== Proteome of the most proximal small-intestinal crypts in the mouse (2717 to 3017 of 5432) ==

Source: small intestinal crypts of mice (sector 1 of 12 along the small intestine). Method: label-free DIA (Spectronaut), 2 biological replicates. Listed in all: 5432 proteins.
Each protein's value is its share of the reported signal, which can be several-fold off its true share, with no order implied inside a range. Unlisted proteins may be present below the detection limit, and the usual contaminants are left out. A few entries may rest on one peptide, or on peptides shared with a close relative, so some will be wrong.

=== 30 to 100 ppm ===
* Acot11 – Acyl-coenzyme A thioesterase 11 [Q8VHQ9]
* Acp5 – Tartrate-resistant acid phosphatase type 5 [Q05117]
* Acta1 – Actin, alpha skeletal muscle [P68134]
* Adnp – Activity-dependent neuroprotector homeobox protein [Q9Z103]
* Adpgk – ADP-dependent glucokinase [Q8VDL4]
* Afg1l – AFG1-like ATPase [Q3V384]
* Agpat2 – 1-acyl-sn-glycerol-3-phosphate acyltransferase beta [Q8K3K7]
* Aip – AH receptor-interacting protein [O08915]
* Amdhd2 – N-acetylglucosamine-6-phosphate deacetylase [Q8JZV7]
* Ap3s1 – AP-3 complex subunit sigma-1 [Q9DCR2]
* App – Amyloid-beta precursor protein [P12023]
* Arhgef7 – Rho guanine nucleotide exchange factor 7 [Q9ES28]
* Arid1a – AT-rich interactive domain-containing protein 1A [A2BH40]
* Arl15 – ADP-ribosylation factor-like protein 15 [Q8BGR6]
* Asf1b – Histone chaperone ASF1B [Q9DAP7]
* Ash2l – Set1/Ash2 histone methyltransferase complex subunit ASH2 [Q91X20]
* Aurkaip1 – Small ribosomal subunit protein mS38 [Q9DCJ7]
* Bad – Bcl2-associated agonist of cell death [Q61337]
* Bag1 – BAG family molecular chaperone regulator 1 [Q60739]
* Bag6 – Large proline-rich protein BAG6 [Q9Z1R2]
* Bco2 – Carotenoid-cleaving dioxygenase, mitochondrial [Q99NF1]
* Bet1 – BET1 homolog [O35623]
* Bin3 – Bridging integrator 3 [Q9JI08]
* Bud23 – 18S rRNA (guanine-N(7))-methyltransferase [Q9CY21]
* Cant1 – Soluble calcium-activated nucleotidase 1 [Q8VCF1]
* Carmil1 – F-actin-uncapping protein LRRC16A [Q6EDY6]
* Ccdc86 – Coiled-coil domain-containing protein 86 [Q9JJ89]
* Cd38 – ADP-ribosyl cyclase/cyclic ADP-ribose hydrolase 1 [P56528]
* Cd63 – CD63 antigen [P41731]
* Cd74 – H-2 class II histocompatibility antigen gamma chain [P04441]
* Cdkn1b – Cyclin-dependent kinase inhibitor 1B [P46414]
* Cebpz – CCAAT/enhancer-binding protein zeta [P53569]
* Cers6 – Ceramide synthase 6 [Q8C172]
* Chlsn – Cholesin [Q9CXL3]
* Chordc1 – Cysteine and histidine-rich domain-containing protein 1 [Q9D1P4]
* Cib1 – Calcium and integrin-binding protein 1 [Q9Z0F4]
* Cmc2 – COX assembly mitochondrial protein 2 homolog [Q8K199]
* Cnep1r1 – Nuclear envelope phosphatase-regulatory subunit 1 [Q3UJ81]
* Cobl – Protein cordon-bleu [Q5NBX1]
* Copg2 – Coatomer subunit gamma-2 [Q9QXK3]
* Cpq – Carboxypeptidase Q [Q9WVJ3]
* Csad – Cysteine sulfinic acid decarboxylase [Q9DBE0]
* Csnk2a2 – Casein kinase II subunit alpha' [O54833]
* Cyp27a1 – Sterol 26-hydroxylase, mitochondrial [Q9DBG1]
* Dctn1 – Dynactin subunit 1 [O08788]
* Ddx18 – ATP-dependent RNA helicase DDX18 [Q8K363]
* Derl2 – Derlin-2 [Q8BNI4]
* Dhodh – Dihydroorotate dehydrogenase (quinone), mitochondrial [O35435]
* Dyrk1a – Dual specificity tyrosine-phosphorylation-regulated kinase 1A [Q61214]
* Eed – Polycomb protein EED [Q921E6]
* Eef1e1 – Eukaryotic translation elongation factor 1 epsilon-1 [Q9D1M4]
* Ehd1 – EH domain-containing protein 1 [Q9WVK4]
* Elmod2 – ELMO domain-containing protein 2 [Q8BGF6]
* Ephb2 – Ephrin type-B receptor 2 [P54763]
* Erbb2 – Receptor tyrosine-protein kinase erbB-2 [P70424]
* Exog – Nuclease EXOG, mitochondrial [Q8C163]
* Fam20b – Glycosaminoglycan xylosylkinase [Q8VCS3]
* Fam83h – Protein FAM83H [Q148V8]
* Farp2 – FERM, ARHGEF and pleckstrin domain-containing protein 2 [Q91VS8]
* Fars2 – Phenylalanine--tRNA ligase, mitochondrial [Q99M01]
* Fcf1 – rRNA-processing protein FCF1 homolog [Q9CTH6]
* Fcgrt – IgG receptor FcRn large subunit p51 [Q61559]
* Fermt2 – Fermitin family homolog 2 [Q8CIB5]
* Fkbp5 – Peptidyl-prolyl cis-trans isomerase FKBP5 [Q64378]
* Fut8 – Alpha-(1,6)-fucosyltransferase [Q9WTS2]
* Galnt3 – Polypeptide N-acetylgalactosaminyltransferase 3 [P70419]
* Gatb – Glutamyl-tRNA(Gln) amidotransferase subunit B, mitochondrial [Q99JT1]
* Gclm – Glutamate--cysteine ligase regulatory subunit [O09172]
* Gemin5 – Gem-associated protein 5 [Q8BX17]
* Gimap4 – GTPase IMAP family member 4 [Q99JY3]
* Gns – N-acetylglucosamine-6-sulfatase [Q8BFR4]
* Gpr108 – Protein GPR108 [Q91WD0]
* Gpr39 – G-protein coupled receptor 39 [Q5U431]
* Gpx3 – Glutathione peroxidase 3 [P46412]
* Gsk3b – Glycogen synthase kinase-3 beta [Q9WV60]
* Gstm5 – Glutathione S-transferase Mu 5 [P48774]
* Gtf2f2 – General transcription factor IIF subunit 2 [Q8R0A0]
* Hddc2 – 5'-deoxynucleotidase HDDC2 [Q3SXD3]
* Hdhd2 – Haloacid dehalogenase-like hydrolase domain-containing protein 2 [Q3UGR5]
* Hdhd5 – Haloacid dehalogenase-like hydrolase domain-containing 5 [Q91WM2]
* Hectd1 – E3 ubiquitin-protein ligase HECTD1 [Q69ZR2]
* Hells – Lymphocyte-specific helicase [Q60848]
* Hk1 – Hexokinase-1 [P17710]
* Hmgcs1 – Hydroxymethylglutaryl-CoA synthase, cytoplasmic [Q8JZK9]
* Hnf4g – Hepatocyte nuclear factor 4-gamma [Q9WUU6]
* Hpcal1 – Hippocalcin-like protein 1 [P62748]
* Hs1bp3 – HCLS1-binding protein 3 [Q3TC93]
* Hsd17b6 – 17-beta-hydroxysteroid dehydrogenase type 6 [Q9R092]
* Hypk – Huntingtin-interacting protein K [Q9CR41]
* Iah1 – Isoamyl acetate-hydrolyzing esterase 1 homolog [Q9DB29]
* Iba57 – Iron-sulfur cluster assembly factor IBA57, mitochondrial [Q8CAK1]
* Ivns1abp – Influenza virus NS1A-binding protein homolog [Q920Q8]
* Keap1 – Kelch-like ECH-associated protein 1 [Q9Z2X8]
* Larp4b – La-related protein 4B [Q6A0A2]
* Lias – Lipoyl synthase, mitochondrial [Q99M04]
* Lonp2 – Lon protease homolog 2, peroxisomal [Q9DBN5]
* Lzic – Protein LZIC [Q8K3C3]
* Mad1l1 – Mitotic spindle assembly checkpoint protein MAD1 [Q9WTX8]
* Map1s – Microtubule-associated protein 1S [Q8C052]
* Mcfd2 – Multiple coagulation factor deficiency protein 2 homolog [Q8K5B2]
* Mettl2 – tRNA N(3)-cytidine methyltransferase METTL2 [Q8BMK1]
* Mettl26 – Methyltransferase-like 26 [Q9DCS2]
* Mfn1 – Mitofusin-1 [Q811U4]
* Mob4 – MOB-like protein phocein [Q6PEB6]
* Mtx2 – Metaxin-2 [O88441]
* Mvd – Diphosphomevalonate decarboxylase [Q99JF5]
* Nelfe – Negative elongation factor E [P19426]
* Nepro – Nucleolus and neural progenitor protein [Q8R2U2]
* Nhsl3 – NHS-like protein 3 [A2A7S8]
* Nit1 – Deaminated glutathione amidase [Q8VDK1]
* Nle1 – Notchless protein homolog 1 [Q8VEJ4]
* Noc4l – Nucleolar complex protein 4 homolog [Q8BHY2]
* Nop14 – Nucleolar protein 14 [Q8R3N1]
* Nubp1 – Cytosolic Fe-S cluster assembly factor NUBP1 [Q9R060]
* Ormdl2 – ORM1-like protein 2 [Q9CQZ0]
* Os9 – Protein OS-9 [Q8K2C7]
* P04945 – Ig kappa chain V-VI region NQ2-6.1
* Pcbd2 – Pterin-4-alpha-carbinolamine dehydratase 2 [Q9CZL5]
* Pcyt1a – Choline-phosphate cytidylyltransferase A [P49586]
* Pgap1 – GPI inositol-deacylase [Q3UUQ7]
* Pld1 – Phospholipase D1 [Q9Z280]
* Pld3 – 5'-3' exonuclease PLD3 [O35405]
* Pola1 – DNA polymerase alpha catalytic subunit [P33609]
* Pom121 – Nuclear envelope pore membrane protein POM 121 [Q8K3Z9]
* Ppm1a – Protein phosphatase 1A [P49443]
* Ppp1r21 – Protein phosphatase 1 regulatory subunit 21 [Q3TDD9]
* Ppp3ca – Protein phosphatase 3 catalytic subunit alpha [P63328]
* Ppp3r1 – Calcineurin subunit B type 1 [Q63810]
* Ppt2 – Lysosomal thioesterase PPT2 [O35448]
* Prc1 – Protein regulator of cytokinesis 1 [Q99K43]
* Prkag1 – 5'-AMP-activated protein kinase subunit gamma-1 [O54950]
* Prkra – Interferon-inducible double-stranded RNA-dependent protein kinase activator A [Q9WTX2]
* Prp4k – Serine/threonine-protein kinase PRP4 homolog [Q61136]
* Prpf31 – U4/U6 small nuclear ribonucleoprotein Prp31 [Q8CCF0]
* Psen1 – Presenilin-1 [P49769]
* Psmd5 – 26S proteasome non-ATPase regulatory subunit 5 [Q8BJY1]
* Psmf1 – Proteasome inhibitor PI31 subunit [Q8BHL8]
* Psmg3 – Proteasome assembly chaperone 3 [Q9CZH3]
* Pter – N-acetyltaurine hydrolase [Q60866]
* Ptms – Parathymosin [Q9D0J8]
* Pum1 – Pumilio homolog 1 [Q80U78]
* Pyurf – Protein preY, mitochondrial [Q9D1C3]
* Qtrt1 – Queuine tRNA-ribosyltransferase catalytic subunit 1 [Q9JMA2]
* Qtrt2 – Queuine tRNA-ribosyltransferase accessory subunit 2 [B8ZXI1]
* Rab27a – Ras-related protein Rab-27A [Q9ERI2]
* Rabac1 – Prenylated Rab acceptor protein 1 [Q9Z0S9]
* Rars2 – Probable arginine--tRNA ligase, mitochondrial [Q3U186]
* Rdh10 – Retinol dehydrogenase 10 [Q8VCH7]
* Rep15 – Rab15 effector protein [Q9D7T1]
* Retsat – All-trans-retinol 13,14-reductase [Q64FW2]
* Rexo4 – RNA exonuclease 4 [Q6PAQ4]
* Rfc3 – Replication factor C subunit 3 [Q8R323]
* Rgn – Regucalcin [Q64374]
* Rnaset2 – Ribonuclease T2 [Q9CQ01]
* Rpp30 – Ribonuclease P protein subunit p30 [O88796]
* Rps19bp1 – Active regulator of SIRT1 [Q8C6B9]
* Rps6ka3 – Ribosomal protein S6 kinase alpha-3 [P18654]
* Rrp7a – Ribosomal RNA-processing protein 7 homolog A [Q9D1C9]
* Rtf1 – RNA polymerase-associated protein RTF1 homolog [A2AQ19]
* Rusf1 – RUS family member 1 [Q91W34]
* Scgn – Secretagogin [Q91WD9]
* Sco2 – Protein SCO2 homolog, mitochondrial [Q8VCL2]
* Sct – Secretin [Q08535]
* Sec14l2 – SEC14-like protein 2 [Q99J08]
* Sec23ip – SEC23-interacting protein [Q6NZC7]
* Sema4b – Semaphorin-4B [Q62179]
* Sigirr – Single Ig IL-1-related receptor [Q9JLZ8]
* Slc25a11 – Mitochondrial 2-oxoglutarate/malate carrier protein [Q9CR62]
* Slc25a4 – ADP/ATP translocase 1 [P48962]
* Slc28a2 – Sodium/nucleoside cotransporter 2 [O88627]
* Slc39a11 – Zinc transporter ZIP11 [Q8BWY7]
* Slc43a2 – Large neutral amino acids transporter small subunit 4 [Q8CGA3]
* Smchd1 – Structural maintenance of chromosomes flexible hinge domain-containing protein 1 [Q6P5D8]
* Smpdl3b – Acid sphingomyelinase-like phosphodiesterase 3b [P58242]
* Snap29 – Synaptosomal-associated protein 29 [Q9ERB0]
* Sorbs2 – Sorbin and SH3 domain-containing protein 2 [Q3UTJ2]
* Stk38 – Serine/threonine-protein kinase 38 [Q91VJ4]
* Strbp – Spermatid perinuclear RNA-binding protein [Q91WM1]
* Stx8 – Syntaxin-8 [O88983]
* Timm10b – Mitochondrial import inner membrane translocase subunit Tim10 B [Q9WV96]
* Timm22 – Mitochondrial import inner membrane translocase subunit Tim22 [Q9CQ85]
* Tm9sf1 – Transmembrane 9 superfamily member 1 [Q9DBU0]
* Tmbim6 – Bax inhibitor 1 [Q9D2C7]
* Tmem230 – Transmembrane protein 230 [Q8CIB6]
* Tomm34 – Mitochondrial import receptor subunit TOM34 [Q9CYG7]
* Tomm6 – Mitochondrial import receptor subunit TOM6 homolog [Q9CQN3]
* Topbp1 – DNA topoisomerase 2-binding protein 1 [Q6ZQF0]
* Tpk1 – Thiamine pyrophosphokinase 1 [Q9R0M5]
* Tradd – Tumor necrosis factor receptor type 1-associated DEATH domain protein [Q3U0V2]
* Trim2 – Tripartite motif-containing protein 2 [Q9ESN6]
* Trmt10c – tRNA methyltransferase 10 homolog C [Q3UFY8]
* Trmt6 – tRNA (adenine(58)-N(1))-methyltransferase non-catalytic subunit TRM6 [Q8CE96]
* Tsnax – Translin-associated protein X [Q9QZE7]
* Tspan31 – Tetraspanin-31 [Q9CQ88]
* Tubg1 – Tubulin gamma-1 chain [P83887]
* Txnrd2 – Thioredoxin reductase 2, mitochondrial [Q9JLT4]
* Ubac2 – Ubiquitin-associated domain-containing protein 2 [Q8R1K1]
* Ube2g2 – Ubiquitin-conjugating enzyme E2 G2 [P60605]
* Ubxn4 – UBX domain-containing protein 4 [Q8VCH8]
* Ufsp2 – Ufm1-specific protease 2 [Q99K23]
* Unc5cl – UNC5C-like protein [Q6R653]
* Uqcc3 – Ubiquinol-cytochrome-c reductase complex assembly factor 3 [Q8K2T4]
* Utp4 – U3 small nucleolar RNA-associated protein 4 homolog [Q8R2N2]
* Vps52 – Vacuolar protein sorting-associated protein 52 homolog [Q8C754]
* Vps72 – Vacuolar protein sorting-associated protein 72 homolog [Q62481]
* Vrk3 – Serine/threonine-protein kinase VRK3 [Q8K3G5]
* Wac – WW domain-containing adapter protein with coiled-coil [Q924H7]
* Wapl – Wings apart-like protein homolog [Q65Z40]
* Wasf2 – Actin-binding protein WASF2 [Q8BH43]
* Wdr74 – WD repeat-containing protein 74 [Q8VCG3]
* Wiz – Protein Wiz [O88286]
* Xab2 – Pre-mRNA-splicing factor SYF1 [Q9DCD2]
* Xirp2 – Xin actin-binding repeat-containing protein 2 [Q4U4S6]
* Xpo5 – Exportin-5 [Q924C1]
* Xpo7 – Exportin-7 [Q9EPK7]
* Xylb – Xylulose kinase [Q3TNA1]
* Zbtb8os – Protein archease [Q505B7]

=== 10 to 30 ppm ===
* Aarsd1 – Alanyl-tRNA editing protein Aarsd1 [Q3THG9]
* Abcd1 – ATP-binding cassette sub-family D member 1 [P48410]
* Akap8 – A-kinase anchor protein 8 [Q9DBR0]
* Alg2 – Alpha-1,3/1,6-mannosyltransferase ALG2 [Q9DBE8]
* Ano10 – Anoctamin-10 [Q8BH79]
* Arhgef16 – Rho guanine nucleotide exchange factor 16 [Q3U5C8]
* Atg3 – Ubiquitin-like-conjugating enzyme ATG3 [Q9CPX6]
* Bacc1 – BPTF-associated chromatin complex component 1 [Q9DCT6]
* Bcl2l13 – Bcl-2-like protein 13 [P59017]
* Camk1d – Calcium/calmodulin-dependent protein kinase type 1D [Q8BW96]
* Carm1 – Histone-arginine methyltransferase CARM1 [Q9WVG6]
* Casz1 – Zinc finger protein castor homolog 1 [Q9CWL2]
* Ccdc134 – Coiled-coil domain-containing protein 134 [Q8C7V8]
* Ccdc167 – Coiled-coil domain-containing protein 167 [Q9D162]
* Ccs – Copper chaperone for superoxide dismutase [Q9WU84]
* Cdhr5 – Cadherin-related family member 5 [Q8VHF2]
* Cdk6 – Cyclin-dependent kinase 6 [Q64261]
* Cdx2 – Homeobox protein CDX-2 [P43241]
* Ciao3 – Cytosolic iron-sulfur assembly component 3 [Q7TMW6]
* Cit – Citron Rho-interacting kinase [P49025]
* Clp1 – Polyribonucleotide 5'-hydroxyl-kinase Clp1 [Q99LI9]
* Cox15 – Heme A synthase COX15 [Q8BJ03]
* Crat – Carnitine O-acetyltransferase [P47934]
* Cryzl1 – Quinone oxidoreductase-like protein 1 [Q921W4]
* Dctpp1 – dCTP pyrophosphatase 1 [Q9QY93]
* Ddx50 – ATP-dependent RNA helicase DDX50 [Q99MJ9]
* Diablo – Diablo IAP-binding mitochondrial protein [Q9JIQ3]
* Dnaaf10 – Dynein axonemal assembly factor 10 [Q8BGF3]
* Dnm2 – Dynamin-2 [P39054]
* Dpep1 – Dipeptidase 1 [P31428]
* Dus3l – tRNA-dihydrouridine(47) synthase [NAD(P)(+)]-like [Q91XI1]
* Eif2b4 – Translation initiation factor eIF2B subunit delta [Q61749]
* Eps15l1 – Epidermal growth factor receptor substrate 15-like 1 [Q60902]
* Fam83e – Protein FAM83E [Q80XS7]
* Foxk1 – Forkhead box protein K1 [P42128]
* Fxn – Frataxin, mitochondrial [O35943]
* Gata6 – Transcription factor GATA-6 [Q61169]
* Gclc – Glutamate--cysteine ligase catalytic subunit [P97494]
* Gnpnat1 – Glucosamine 6-phosphate N-acetyltransferase [Q9JK38]
* Golga5 – Golgin subfamily A member 5 [Q9QYE6]
* Gosr1 – Golgi SNAP receptor complex member 1 [O88630]
* H2-Aa – H-2 class II histocompatibility antigen, A-B alpha chain [P14434]
* Hmbs – Porphobilinogen deaminase [P22907]
* Hpdl – 4-hydroxyphenylpyruvate dioxygenase-like protein [Q8K248]
* Insr – Insulin receptor [P15208]
* Isy1 – Pre-mRNA-splicing factor ISY1 homolog [Q69ZQ2]
* Lnpk – Endoplasmic reticulum junction formation protein lunapark [Q7TQ95]
* Lsm12 – Protein LSM12 [Q9D0R8]
* Macf1 – Microtubule-actin cross-linking factor 1, isoforms 1/2/3/4 [Q9QXZ0]
* Mcat – Malonyl-CoA-acyl carrier protein transacylase, mitochondrial [Q8R3F5]
* Mdc1 – Mediator of DNA damage checkpoint protein 1 [Q5PSV9]
* Mgat2 – Alpha-1,6-mannosyl-glycoprotein 2-beta-N-acetylglucosaminyltransferase [Q921V5]
* Mrgbp – MRG/MORF4L-binding protein [Q9DAT2]
* Msh2 – DNA mismatch repair protein Msh2 [P43247]
* Mthfd2 – Bifunctional methylenetetrahydrofolate dehydrogenase/cyclohydrolase, mitochondrial [P18155]
* Nagk – N-acetyl-D-glucosamine kinase [Q9QZ08]
* Ncbp2 – Nuclear cap-binding protein subunit 2 [Q9CQ49]
* Nedd8 – Ubiquitin-like protein NEDD8 [P29595]
* Nin – Ninein [Q61043]
* Nrdc – Nardilysin [Q8BHG1]
* Nxf1 – Nuclear RNA export factor 1 [Q99JX7]
* Pctp – Phosphatidylcholine transfer protein [P53808]
* Pip4k2c – Phosphatidylinositol 5-phosphate 4-kinase type-2 gamma [Q91XU3]
* Pmf1 – Polyamine-modulated factor 1 [Q9CPV5]
* Rab8b – Ras-related protein Rab-8B [P61028]
* Rbm12 – RNA-binding protein 12 [Q8R4X3]
* Rhbdd1 – Rhomboid-related protein 4 [Q8BHC7]
* Sar1a – Small COPII coat GTPase SAR1A [P36536]
* Sft2d3 – Vesicle transport protein SFT2C [Q9CSV6]
* Siae – Sialate O-acetylesterase [P70665]
* Slc25a24 – Mitochondrial adenyl nucleotide antiporter SLC25A24 [Q8BMD8]
* Slc44a3 – Choline transporter-like protein 3 [Q921V7]
* Swap70 – Switch-associated protein 70 [Q6A028]
* Tmem209 – Transmembrane protein 209 [Q8BRG8]
* Tmem87b – Transmembrane protein 87B [Q8BKU8]
* Tnks1bp1 – 182 kDa tankyrase-1-binding protein [P58871]
* Trnt1 – CCA tRNA nucleotidyltransferase 1, mitochondrial [Q8K1J6]
* Ubxn7 – UBX domain-containing protein 7 [Q6P5G6]
* Uck2 – Uridine-cytidine kinase 2 [Q99PM9]
* Vps25 – Vacuolar protein-sorting-associated protein 25 [Q9CQ80]
* Wdr3 – WD repeat-containing protein 3 [Q8BHB4]
* Wtap – Pre-mRNA-splicing regulator WTAP [Q9ER69]
* Xpo4 – Exportin-4 [Q9ESJ0]
* Zmat2 – Zinc finger matrin-type protein 2 [Q9CPW7]